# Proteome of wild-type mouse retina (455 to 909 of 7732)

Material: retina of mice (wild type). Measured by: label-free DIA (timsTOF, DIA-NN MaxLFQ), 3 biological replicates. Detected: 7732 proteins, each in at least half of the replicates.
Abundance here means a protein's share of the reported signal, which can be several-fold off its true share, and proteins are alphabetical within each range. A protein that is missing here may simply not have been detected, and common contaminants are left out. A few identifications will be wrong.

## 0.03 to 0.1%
• Aars1
• Abca4
• Acin1
• Aldh3a1
• Anp32b
• Ap1b1
• Ap2a1
• Ap2a2
• Ap2m1
• Apex1
• Apoa1
• Arl6ip5
• Arpc4
• Asrgl1
• Atp5mj
• Atp6v0d1
• Atp6v1d
• Atp6v1g2
• Atp6v1h
• Bcat1
• Blmh
• Bpnt1
• C2cd2l
• Cadm3
• Cadps
• Camk2b
• Camk2d
• Capzb
• Casz1
• Cbr1
• Cbx1
• Ccdc9
• Cct3
• Cct4
• Cct5
• Cct6a
• Cct7
• Cdk11b
• Cdkn1b
• Cfdp1
• Champ1
• Chp1
• Chtop
• Ckm
• Clip1
• Cltb
• Cmpk1
• Cnga1
• Cox6b1
• Cox6c
• Cr1l
• Cryab
• Cstb
• Ctnna2
• Cyfip2
• Dcps
• Ddb1
• Ddx5
• Ddx50
• Dhx9
• Dnajc8
• Dync1h1
• Dync1i2
• Dynll1
• Eif1
• Eif4a1
• Elavl1
• Ensa
• Epb41l3
• Epn1
• Esd
• Etfa
• Extl2
• Fabp7
• Fau
• Fis1
• Fkbp1a
• Fkbp2
• Fkbp3
• Fkbp4
• Fscn1
• Fubp1
• Ganab
• Gap43
• Gatd3
• Gc
• Get3
• Gls
• Gnb5
• Gphn
• Gpr179
• Gpx4
• Grk1
• Gstm5
• Gsto1
• Guca1a
• H2bu2/H2bc21/H2bc26
• Hagh
• Hdhd2
• Hmgn2
• Hnrnpa0
• Hnrnpul2
• Hpca
• Ik
• Ilf3
• Insr
• Kgd4
• Khdrbs1
• Khdrbs3
• Kpnb1
• Kras
• Lin7c
• Lmnb2
• Lrrc59
• Lsm6
• Luc7l3
• Macroh2a2
• Mapre1
• Matr3
• Me1
• Mif
• Mpdu1
• Mtco1
• Mxra7
• Myh10
• Myl12b
• Napa
• Napg
• Naxe
• Ndufa11
• Ndufa2
• Ndufa7
• Ndufa8
• Ndufs1
• Ndufs4
• Ndufs8
• Ndufv2
• Negr1
• Nherf1
• Nipsnap2
• Nptn
• Nsfl1c
• Ntm
• Nudc
• Oat
• Otub1
• Oxr1
• Pacsin2
• Pafah1b1
• Pafah1b3
• Pcnp
• Pdha1
• Pdhb
• Pdia4
• Pdia6
• Pdxk
• Pea15
• Pfkl
• Pgm5
• Ppib
• Ppme1
• Ppp1cb
• Ppp4r3b
• Pqbp1
• Praf2
• Prkcsh
• Prpf19
• Psma4
• Psma5
• Psmb1
• Psmb3
• Pygm
• Qdpr
• Rab1b
• Rab2a
• Rab5c
• Rab6a
• Rab6b
• Rala
• Rap1gds1
• Rbbp4
• Rbm3
• Reep6
• Rgs9bp
• Rnps1
• Rpl11
• Rpl12
• Rpl13
• Rpl18
• Rpl19
• Rpl23a
• Rpl27
• Rpl29
• Rpl3
• Rpl31
• Rpl36
• Rpl4
• Rpl6
• Rpl8
• Rps10
• Rps13
• Rps15a
• Rps20
• Rps3a
• Rps5
• Rtcb
• Rtn1
• Sar1b
• Sars1
• Scamp1
• Sdha
• Septin11
• Sf3b2
• Sf3b3
• Sirpa
• Skp1
• Slc17a7
• Slc1a2
• Slc25a1
• Slc25a11
• Slc25a12
• Slc25a22
• Slc3a2
• Slc6a9
• Smap
• Snrnp70
• Snrpa
• Snrpg
• Snu13
• Stmn1
• Strbp
• Syn1
• Tagln3
• Tars2
• Tcea1
• Tceal3
• Tcp1
• Tf
• Thrap3
• Tmed10
• Tmem35a
• Tmx1
• Tnr
• Tpm4
• Tppp
• Tpt1
• Twf1
• Txndc12
• U2af2
• Ube2i
• Ube2v1
• Ubqln1
• Ubqln2
• Uchl1
• Uqcrc1
• Usp5
• Vapb
• Vat1l
• Ybx1
• Znf207
• Znf532

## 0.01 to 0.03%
• Acadl
• Acadm
• Acly
• Ahcyl1
• Akr1b1
• Aldh1a1
• Anxa6
• Aqp4
• Arhgap1
• Arpc3
• Arpc5l
• Atp6v1c1
• Auh
• Bag6
• Bdh1
• C2cd5
• Cap1
• Caprin1
• Cdc37
• Cdc42ep4
• Cep170
• Chchd3
• Chmp4b
• Ciapin1
• Cisd2
• Cngb1
• Cnn3
• Cnpy2
• Cnrip1
• Cntn1
• Cox7a2
• Cp
• Cpne6
• Crabp1
• Crygb
• Ctbp1
• Cttn
• Cyb5b
• Cyc1
• Dazap1
• Ddx6
• Dhdh
• Dhx15
• Dnajc9
• Dr1
• Dync1li1
• Eci1
• Eea1
• Eef1d
• Eef1g
• Eftud2
• Eif1ax
• Eif3j1
• Eif5a
• Eloc
• Emd
• Erp29
• Etfb
• Fahd2a
• Fam98b
• Fbl
• Fh
• Fhl1
• Ftl1
• Gfap
• Glud1
• Gnai2
• Gpr37
• Gprin1
• Gsr
• Gsta4
• Gstm1
• Gucy2e
• H1-1
• Hk2
• Hpcal4
• Hspa12a
• Iars2
• Ilf2
• Impg2
• Kif5b
• Lrp1
• Lsm8
• Lta4h
• Lyar
• Magoh
• Mapre3
• Mpc2
• Mpp2
• Msi1
• Msi2
• Mtpn
• Ndufb1
• Ndufb11
• Ndufb5
• Ndufb8
• Ndufc2
• Ndufs2
• Ndufv1
• Nfasc
• Nme2
• Nova1
• Nudt21
• Obp1b
• Ola1
• Pa2g4
• Palm
• Pcp4l1
• Pdcd5
• Pdhx
• Pfkm
• Pgd
• Phb2
• Pnp
• Ppid
• Ppm1b
• Ppp1cc
• Ppp3cb
• Ppp3r1
• Prkaca
• Prox1
• Prxl2a
• Psmb7
• Psmc2
• Ptbp2
• Ptges3
• Ptpa
• Ptprz1
• Pvalb
• Pycr3
• Pygb
• Rab18
• Rabep1
• Rac3
• Rack1
• Rad23b
• Raly
• Ranbp1
• Ranbp9
• Rbm39
• Reep5
• Rhot1
• Rida
• Rpl10
• Rpl13a
• Rpl17
• Rpl24
• Rpl26
• Rpl5
• Rpl7a
• Rps24
• Rps27
• Rps4x
• Rps6
• Rufy3
• Ruvbl1
• Safb2
• Sart3
• Scp2
• Sec22b
• Sec61b
• Septin2
• Septin3
• Septin8
• Serpina1d
• Sf3a1
• Sf3a3
• Sfxn3
• Sfxn5
• Slc1a4
• Snx6
• Spr
• Srrt
• Srsf5
• Stmn2
• Sumo1
• Surf4
• Syncrip
• Thumpd1
• Thyn1
• Tma7
• Tmed9
• Tmem109
• Tmsb10
• Tpd52
• Tpm1
• Tsnax
• Tufm
• Tulp1
• Ubap2l
• Upf1
• Vat1
• Vps4a
• Wbp4